**Os02g0816200 protein (Os02g0816200) in Oryza sativa**

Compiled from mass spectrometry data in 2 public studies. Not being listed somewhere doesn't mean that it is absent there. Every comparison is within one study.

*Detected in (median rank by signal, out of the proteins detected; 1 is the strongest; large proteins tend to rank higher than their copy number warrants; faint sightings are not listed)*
  shoot (Oryza sativa with Rhizoctonia solani) — rank 1300 of 4300 (1 study)
  shoot — rank 1500 of 4300 (1 study)
  leaf — rank 4800 of 7500 (1 study)